== Dynamin (shi) in Drosophila melanogaster ==

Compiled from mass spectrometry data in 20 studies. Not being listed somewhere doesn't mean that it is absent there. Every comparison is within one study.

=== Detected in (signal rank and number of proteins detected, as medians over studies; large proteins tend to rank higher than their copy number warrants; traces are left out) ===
- head	no. 74 of 5300 (3 studies, 47 to 110)
- S2R+ cells	no. 310 of 4200 (1 study)
- preblastoderm embryo extract	no. 240 of 2500 (1 study)
- testis	no. 500 of 5700 (1 study)
- larva	no. 750 of 5100 (2 studies, 560 to 940)
- S2 cells	no. 390 of 1400 (1 study)
- prepupa	no. 880 of 6900 (1 study)
- embryo	no. 440 of 1600 (1 study)
- whole body	no. 620 of 3100 (3 studies, 590 to 910)
- S2 cells (Drosophila melanogaster with Cricket paralysis virus)	no. 410 of 1400 (1 study)
- midgut	no. 580 of 1400 (3 studies, 360 to 620)
- flight muscle	no. 800 of 2200 (1 study)

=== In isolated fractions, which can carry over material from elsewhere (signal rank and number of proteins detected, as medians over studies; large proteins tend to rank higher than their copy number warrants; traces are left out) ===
- S2 cells, lipid droplets	no. 130 of 4100 (1 study)
- L2-4 cells, soluble nuclear extract	no. 520 of 3800 (1 study)

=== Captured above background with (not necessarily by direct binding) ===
- Golgi Mgat2-TurboID vs lacZ without TurboID, in NeutrAvidin pull-downs of biotinylated proteins from fat body of non-ablated Drosophila melanogaster larvae, sampled at the 6 h time point: 3.5x (n=3)
- UV crosslinked vs non-crosslinked, in oligo-dT polyA+ RNA pull-downs from Drosophila S2 cells: 3x (n=3)